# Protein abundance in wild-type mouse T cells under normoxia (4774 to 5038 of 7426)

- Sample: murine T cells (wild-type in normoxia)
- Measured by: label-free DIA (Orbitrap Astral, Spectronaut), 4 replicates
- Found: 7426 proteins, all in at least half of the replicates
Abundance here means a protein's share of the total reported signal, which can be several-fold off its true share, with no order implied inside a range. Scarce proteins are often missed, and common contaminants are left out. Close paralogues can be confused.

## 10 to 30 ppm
ATP-binding cassette sub-family A member 2 (Abca2) [P41234]; sn-1-specific diacylglycerol lipase ABHD11 (Abhd11) [Q8K4F5]; Monoacylglycerol lipase ABHD6 (Abhd6) [Q8R2Y0]; Short/branched chain specific acyl-CoA dehydrogenase, mitochondrial (Acadsb) [Q9DBL1]; Disintegrin and metalloproteinase domain-containing protein 17 (Adam17) [Q9Z0F8]; Disintegrin and metalloproteinase domain-containing protein 19 (Adam19) [O35674]; Adenylosuccinate synthetase isozyme 1 (Adss1) [P28650]; Arf-GAP with GTPase, ANK repeat and PH domain-containing protein 3 (Agap3) [Q8VHH5]; 1-acyl-sn-glycerol-3-phosphate acyltransferase epsilon (Agpat5) [Q9D1E8]; Axin interactor, dorsalization-associated protein (Aida) [Q8C4Q6]; Aldo-keto reductase family 1 member B7 (Akr1b7) [P21300]; Aldehyde dehydrogenase X, mitochondrial (Aldh1b1) [Q9CZS1].
Activating molecule in BECN1-regulated autophagy protein 1 (Ambra1) [A2AH22]; Ankyrin repeat and MYND domain-containing protein 2 (Ankmy2) [Q3TPE9]; Ankyrin repeat and SAM domain-containing protein 1A (Anks1a) [P59672]; Apolipoprotein B receptor (Apobr) [Q8VBT6]; ADP-ribosylation factor GTPase-activating protein 3 (Arfgap3) [Q9D8S3]; Rho GTPase-activating protein 10 (Arhgap10) [Q6Y5D8]; Rho GTPase-activating protein 11A (Arhgap11a) [Q80Y19]; Rho GTPase-activating protein 21 (Arhgap21) [Q6DFV3]; AT-rich interactive domain-containing protein 4B (Arid4b) [A2CG63]; ADP-ribosylation factor-like protein 6-interacting protein 6 (Arl6ip6) [Q8BH07]; Autophagy-related protein 16-1 (Atg16l1) [Q8C0J2]; Autophagy-related protein 2 homolog A (Atg2a) [Q6P4T0].
Ataxin-3 (Atxn3) [Q9CVD2]; BAR/IMD domain-containing adapter protein 2 (Baiap2) [Q8BKX1]; Ubiquitin carboxyl-terminal hydrolase BAP1 (Bap1) [Q99PU7]; Bcl-2-binding component 3 (Bbc3) [Q99ML1]; Branched-chain alpha-ketoacid dehydrogenase kinase (Bckdk) [O55028]; B-cell CLL/lymphoma 7 protein family member A (Bcl7a) [Q9CXE2]; Baculoviral IAP repeat-containing protein 2 (Birc2) [Q62210]; Biogenesis of lysosome-related organelles complex 1 subunit 4 (Bloc1s4) [Q8VED2]; Bridge-like lipid transfer protein family member 3B (Bltp3b) [A2RSJ4]; BLOC-1-related complex subunit 5 (Borcs5) [Q9D920]; Serine hydrolase BPHL (Bphl) [Q8R164]; Integrator complex assembly factor BRAT1 (Brat1) [Q8C3R1].
Bromodomain-containing protein 8 (Brd8) [Q8R3B7]; BSD domain-containing protein 1 (Bsdc1) [Q80Y55]; Calcium-binding protein 39-like (Cab39l) [Q9DB16]; Capping protein, Arp2/3 and myosin-I linker protein 2 (Carmil2) [Q3V3V9]; Protein CASC3 (Casc3) [Q8K3W3]; Coiled-coil domain-containing protein 174 (Ccdc174) [Q3U155]; Centrosomal protein CCDC61 (Ccdc61) [Q3UJV1]; Cyclin-dependent kinase 8 (Cdk8) [Q8R3L8]; Chromodomain Y-like protein (Cdyl) [Q9WTK2]; Centromere-associated protein E (Cenpe) [Q6RT24]; Centromere protein H (Cenph) [Q9QYM8]; Centrosome-associated protein 350 (Cep350) [E9Q309].
Centrosomal protein of 85 kDa (Cep85) [Q8BMK0]; Chitinase domain-containing protein 1 (Chid1) [Q922Q9]; Chromosome transmission fidelity protein 8 homolog (Chtf8) [P0CG15]; Protein Churchill (Churc1) [Q6DG52]; CCR4-NOT transcription complex subunit 7 (Cnot7) [Q60809]; Cordon-bleu protein-like 1 (Cobll1) [Q3UMF0]; COMM domain-containing protein 7 (Commd7) [Q8BG94]; Cytochrome c oxidase assembly protein COX20, mitochondrial (Cox20) [Q9D7J4]; Serine/threonine-protein phosphatase CPPED1 (Cpped1) [Q8BFS6]; Adapter molecule crk (Crk) [Q64010]; NADH-cytochrome b5 reductase 1 (Cyb5r1) [Q9DB73]; Desumoylating isopeptidase 1 (Desi1) [Q9CQT7].
DnaJ homolog subfamily B member 4 (Dnajb4) [Q9D832]; DnaJ homolog subfamily C member 17 (Dnajc17) [Q91WT4]; DnaJ homolog subfamily C member 5 (Dnajc5) [P60904]; Deoxynucleotidyltransferase terminal-interacting protein 1 (Dnttip1) [Q99LB0]; Dipeptidyl peptidase 8 (Dpp8) [Q80YA7]; Protein C-mannosyl-transferase DPY19L1 (Dpy19l1) [A6X919]; tRNA-dihydrouridine(20) synthase [NAD(P)+]-like (Dus2) [Q9D7B1]; ELL-associated factor 1 (Eaf1) [Q9D4C5]; ETS-related transcription factor Elf-4 (Elf4) [Q9Z2U4]; Ectonucleoside triphosphate diphosphohydrolase 1 (Entpd1) [P55772]; Epoxide hydrolase 1 (Ephx1) [Q9D379]; EPM2A-interacting protein 1 (Epm2aip1) [Q8VEH5].
DNA excision repair protein ERCC-1 (Ercc1) [P07903]; Ergosterol biosynthetic protein 28 homolog (Erg28) [Q9ERY9]; ERI1 exoribonuclease 3 (Eri3) [Q8C460]; Endoplasmic reticulum lectin 1 (Erlec1) [Q8VEH8]; Protein EVI2B (Evi2b) [Q8VD58]; 40-kDa huntingtin-associated protein (F8a1) [Q00558]; Fumarylacetoacetase (Fah) [P35505]; Oxaloacetate tautomerase Fahd2a, mitochondrial (Fahd2a) [Q3TC72]; Protein FAM210A (Fam210a) [Q8BGY7]; F-box/WD repeat-containing protein 11 (Fbxw11) [Q5SRY7]; Squalene synthase (Fdft1) [P53798]; Four and a half LIM domains protein 2 (Fhl2) [O70433].
Forkhead box protein O3 (Foxo3) [Q9WVH4]; Tyrosine-protein kinase Fyn (Fyn) [P39688]; Glucose-6-phosphatase 3 (G6pc3) [Q6NSQ9]; Glycosylated lysosomal membrane protein (Glmp) [Q9JHJ3]; Geminin (Gmnn) [O88513]; Golgin subfamily A member 4 (Golga4) [Q91VW5]; Golgi integral membrane protein 4 (Golim4) [Q8BXA1]; G patch domain-containing protein 1 (Gpatch1) [Q9DBM1]; Vasculin (Gpbp1) [Q6NXH3]; Protein GPR107 (Gpr107) [Q8BUV8]; GSK3B-interacting protein (Gskip) [Q8BGR8]; Maleylacetoacetate isomerase (Gstz1) [Q9WVL0].
Hypoxia-inducible factor 1-alpha inhibitor (Hif1an) [Q8BLR9]; BLOC-3 complex member HPS1 (Hps1) [O08983]; Zinc finger protein Eos (Ikzf4) [Q8C208]; Inhibitor of growth protein 5 (Ing5) [Q9D8Y8]; Chromatin-remodeling ATPase INO80 (Ino80) [Q6ZPV2]; Phosphatidylinositol 3,4,5-trisphosphate 5-phosphatase 2 (Inppl1) [Q6P549]; Integrin alpha-6 (Itga6) [Q61739]; Histone acetyltransferase KAT2A (Kat2a) [Q9JHD2]; BTB/POZ domain-containing protein KCTD5 (Kctd5) [Q8VC57]; Lysine-specific demethylase 5A (Kdm5a) [Q3UXZ9]; Lysine-specific demethylase 6A (Kdm6a) [O70546]; Kinesin-like protein KIF3B (Kif3b) [Q61771].
Histone-lysine N-methyltransferase 2B (Kmt2b) [O08550]; Histone-lysine N-methyltransferase KMT5C (Kmt5c) [Q6Q783]; Lysocardiolipin acyltransferase 1 (Lclat1) [Q3UN02]; Lck-interacting transmembrane adapter 1 (Lime1) [Q9EQR5]; Hormone-sensitive lipase (Lipe) [P54310]; Leucine-rich repeat-containing protein 41 (Lrrc41) [Q8K1C9]; Leucine zipper transcription factor-like protein 1 (Lztfl1) [Q9JHQ5]; m-AAA protease-interacting protein 1, mitochondrial (Maip1) [Q8BHE8]; Dual specificity mitogen-activated protein kinase kinase 7 (Map2k7) [Q8CE90]; Mitogen-activated protein kinase kinase kinase 3 (Map3k3) [Q61084]; Microtubule-associated protein 6 (Map6) [Q7TSJ2]; E3 ubiquitin-protein ligase MARCHF5 (Marchf5) [Q3KNM2].
Methylcrotonoyl-CoA carboxylase subunit alpha, mitochondrial (Mccc1) [Q99MR8]; Mediator of RNA polymerase II transcription subunit 13 (Med13) [Q5SWW4]; Mediator of RNA polymerase II transcription subunit 18 (Med18) [Q9CZ82]; Mediator of RNA polymerase II transcription subunit 4 (Med4) [Q9CQA5]; Mediator of RNA polymerase II transcription subunit 6 (Med6) [Q921D4]; Myocyte-specific enhancer factor 2A (Mef2a) [Q60929]; Maternal embryonic leucine zipper kinase (Melk) [Q61846]; Mitofusin-1 (Mfn1) [Q811U4]; Major facilitator superfamily domain-containing protein 10 (Mfsd10) [Q9D2V8]; MICOS complex subunit Mic10 (Micos10) [Q7TNS2]; Protein Mis18-alpha (Mis18a) [Q9CZJ6]; Mis18-binding protein 1 (Mis18bp1) [Q80WQ8].
E3 ubiquitin-protein ligase makorin-1 (Mkrn1) [Q9QXP6]; Molybdopterin synthase sulfur carrier subunit (Mocs2) [Q9Z224]; Metallophosphoesterase 1 (Mppe1) [Q80XL7]; Myosin phosphatase Rho-interacting protein (Mprip) [P97434]; Male-specific lethal 1 homolog (Msl1) [Q6PDM1]; Mdm2-binding protein (Mtbp) [Q8BJS8]; Mitotic-spindle organizing protein 1 (Mzt1) [Q8BUR9]; N-acetyl-D-glucosamine kinase (Nagk) [Q9QZ08]; Asparaginyl-tRNA synthetase (Nars2) [Q8BGV0]; Nuclear distribution protein nudE homolog 1 (Nde1) [Q9CZA6]; NADH dehydrogenase [ubiquinone] 1 alpha subcomplex subunit 11 (Ndufa11) [Q9D8B4]; NADH dehydrogenase [ubiquinone] 1 alpha subcomplex subunit 3 (Ndufa3) [Q9CQ91].
Neurofilament heavy polypeptide (Nefh) [P19246]; NHL repeat-containing protein 3 (Nhlrc3) [Q8CCH2]; Nucleoside diphosphate kinase homolog 7 (Nme7) [Q9QXL8]; Acyl-coenzyme A diphosphatase NUDT19 (Nudt19) [P11930]; FMR1-interacting protein NUFIP1 (Nufip1) [Q9QXX8]; ORC ubiquitin ligase 1 (Obi1) [Q8K2Y0]; Overexpressed in colon carcinoma 1 protein homolog (P0C913); Phosphoprotein associated with glycosphingolipid-enriched microdomains 1 (Pag1) [Q3U1F9]; Protein mono-ADP-ribosyltransferase PARP4 (Parp4) [E9PYK3]; Polycomb group RING finger protein 1 (Pcgf1) [Q8R023]; Programmed cell death protein 1 (Pdcd1) [Q02242]; cGMP-inhibited 3',5'-cyclic phosphodiesterase 3B (Pde3b) [Q61409].
6-phosphofructo-2-kinase/fructose-2,6-bisphosphatase 1 (Pfkfb1) [P70266]; Profilin-2 (Pfn2) [Q9JJV2]; Phosphatidylinositol 4-kinase beta (Pi4kb) [Q8BKC8]; E3 SUMO-protein ligase PIAS2 (Pias2) [Q8C5D8]; GPI alpha-1,4-mannosyltransferase I, stabilizing subunit (Pigx) [Q99LV7]; 1-phosphatidylinositol 4,5-bisphosphate phosphodiesterase beta-3 (Plcb3) [P51432]; POC1 centriolar protein homolog A (Poc1a) [Q8JZX3]; GDP-fucose protein O-fucosyltransferase 2 (Pofut2) [Q8VHI3]; Ribonuclease P/MRP protein subunit POP5 (Pop5) [Q9DB28]; Ribonuclease P protein subunit p20 (Pop7) [Q9DCH2]; Liprin-alpha-2 (Ppfia2) [Q8BSS9]; Lysosomal thioesterase PPT2 (Ppt2) [O35448].
Interferon-inducible double-stranded RNA-dependent protein kinase activator A (Prkra) [Q9WTX2]; Proline-rich protein 14 (Prr14) [Q7TPN9]; Phosphatidylinositol 3,4,5-trisphosphate 3-phosphatase and dual-specificity protein phosphatase PTEN (Pten) [O08586]; Prostaglandin E synthase 2 (Ptges2) [Q8BWM0]; Pseudouridylate synthase PUS7L (Pus7l) [Q8CE46]; Peroxisomal membrane protein 4 (Pxmp4) [Q9JJW0]; Sulfhydryl oxidase 2 (Qsox2) [Q3TMX7]; R3H and coiled-coil domain-containing protein 1 (R3hcc1) [Q8BSI6]; Ras-related protein Rab-24 (Rab24) [P35290]; Rab-like protein 3 (Rabl3) [Q9D4V7]; DNA repair and recombination protein RAD54-like (Rad54l) [P70270]; Helicase ARIP4 (Rad54l2) [Q99NG0].
RalA-binding protein 1 (Ralbp1) [Q62172]; Rap guanine nucleotide exchange factor 2 (Rapgef2) [Q8CHG7]; Retinol dehydrogenase 12 (Rdh12) [Q8BYK4]; Regulatory factor X-associated protein (Rfxap) [Q8VCG9]; Rapamycin-insensitive companion of mTOR (Rictor) [Q6QI06]; E3 ubiquitin-protein ligase RLIM (Rlim) [Q9WTV7]; E3 ubiquitin-protein ligase RNF185 (Rnf185) [Q91YT2]; RING finger protein 214 (Rnf214) [Q8BFU3]; RING-box protein 2 (Rnf7) [Q9WTZ1]; RNA-binding region-containing protein 3 (Rnpc3) [Q3UZ01]; Ribonuclease P protein subunit p14 (Rpp14) [Q9CQH8]; Retinoic acid receptor RXR-beta (Rxrb) [P28704].
Protein SCO1 homolog, mitochondrial (Sco1) [Q5SUC9]; Secernin-2 (Scrn2) [Q8VCA8]; Shugoshin 1 (Sgo1) [Q9CXH7]; Sharpin (Sharpin) [Q91WA6]; Src-like-adapter 2 (Sla2) [Q8R4L0]; Solute carrier family 12 member 2 (Slc12a2) [P55012]; Mitochondrial glutamate carrier 1 (Slc25a22) [Q9D6M3]; Solute carrier family 66 member 3 (Slc66a3) [Q8C6U2]; Sarcolemmal membrane-associated protein (Slmap) [Q3URD3]; Nonsense-mediated mRNA decay factor SMG7 (Smg7) [Q5RJH6]; Nonsense-mediated mRNA decay factor SMG9 (Smg9) [Q9DB90]; Beta-2-syntrophin (Sntb2) [Q61235].
Sorbitol dehydrogenase (Sord) [Q64442]; Transcription factor Sp2 (Sp2) [Q9D2H6]; Spermatogenesis-associated serine-rich protein 2 (Spats2) [Q8K1N4]; Protein Spindly (Spdl1) [Q923A2]; Spindle and centriole-associated protein 1 (Spice1) [Q8C804]; Protein SREK1IP1 (Srek1ip1) [Q4V9W2]; SLIT-ROBO Rho GTPase-activating protein 1 (Srgap1) [Q91Z69]; STAGA complex 65 subunit gamma (Supt7l) [Q9CZV5]; E3 ubiquitin-protein ligase synoviolin (Syvn1) [Q9DBY1]; Transcriptional adapter 3 (Tada3) [Q8R0L9]; TAF6-like RNA polymerase II p300/CBP-associated factor-associated factor 65 kDa subunit 6L (Taf6l) [Q8R2K4]; Transmembrane anterior posterior transformation protein 1 (Tapt1) [Q4VBD2].
Protein TASOR 2 (Tasor2) [Q5DTT3]; TBC1 domain family member 22A (Tbc1d22a) [Q8R5A6]; TBC1 domain family member 25 (Tbc1d25) [A1A5B6]; TATA-box-binding protein (Tbp) [P29037]; Transforming growth factor beta regulator 1 (Tbrg1) [Q3UB74]; CST complex subunit TEN1 (Ten1) [Q9D7K2]; Telomeric repeat-binding factor 1 (Terf1) [P70371]; Treslin (Ticrr) [Q8BQ33]; Mitochondrial import inner membrane translocase subunit Tim29 (Timm29) [Q8BGX2]; TERF1-interacting nuclear factor 2 (Tinf2) [Q9QXG9]; Transmembrane emp24 domain-containing protein 3 (Tmed3) [Q78IS1]; Transmembrane protein 126A (Tmem126a) [Q9D8Y1].
Transmembrane protein 192 (Tmem192) [Q9CXT7]; Trimethyllysine dioxygenase, mitochondrial (Tmlhe) [Q91ZE0]; Tensin-1 (Tns1) [E9Q0S6]; EKC/KEOPS complex subunit Tp53rkb (Tp53rkb) [Q99PW4]; TraB domain-containing protein (Trabd) [Q99JY4]; TNF receptor-associated factor 2 (Traf2) [P39429]; Trafficking protein particle complex subunit 6A (Trappc6a) [Q78XR0]; Cdc42-interacting protein 4 (Trip10) [Q8CJ53]; tRNA selenocysteine 1-associated protein 1 (Trnau1ap) [Q80VC6]; tRNA-splicing endonuclease subunit Sen54 (Tsen54) [Q8C2A2]; Ubiquitin-associated protein 1 (Ubap1) [Q8BH48]; Ubinuclein-2 (Ubn2) [Q80WC1].
Upstream-binding protein 1 (Ubp1) [Q811S7]; UBX domain-containing protein 6 (Ubxn6) [Q99PL6]; Uridine-cytidine kinase-like 1 (Uckl1) [Q91YL3]; RING finger protein unkempt homolog (Unk) [Q8BL48]; Upstream stimulatory factor 1 (Usf1) [Q61069]; Vitamin K epoxide reductase complex subunit 1-like protein 1 (Vkorc1l1) [Q6TEK5]; Intermembrane lipid transfer protein VPS13C (Vps13c) [Q8BX70]; von Willebrand factor A domain-containing protein 8 (Vwa8) [Q8CC88]; WASH complex subunit 3 (Washc3) [Q9CR27]; WD repeat-containing protein 11 (Wdr11) [Q8K1X1]; WD repeat-containing protein 81 (Wdr81) [Q5ND34]; WD repeat, SAM and U-box domain-containing protein 1 (Wdsub1) [Q9D0I6].
Z-DNA-binding protein 1 (Zbp1) [Q9QY24]; Zinc finger and BTB domain-containing protein 1 (Zbtb1) [Q91VL9]; Zinc finger CCHC domain-containing protein 10 (Zcchc10) [Q9CX48]; Zinc finger CCHC domain-containing protein 17 (Zcchc17) [Q9ESX4]; Zinc finger CCHC-type and RNA-binding motif-containing protein 1 (Zcrb1) [Q9CZ96]; Abscission/NoCut checkpoint regulator (Zfyve19) [Q9DAZ9]; Zinc finger MYM-type protein 3 (Zmym3) [Q9JLM4]; Zinc finger protein 143 (Znf143) [O70230]; Zinc finger protein 668 (Znf668) [Q8K2R5]; NFX1-type zinc finger-containing protein 1 (Znfx1) [Q8R151]; Box C/D snoRNA protein 1 (Znhit6) [Q3UFB2]; E3 ubiquitin-protein ligase ZNRF1 (Znrf1) [Q91V17].
ZZ-type zinc finger-containing protein 3 (Zzz3) [Q6KAQ7].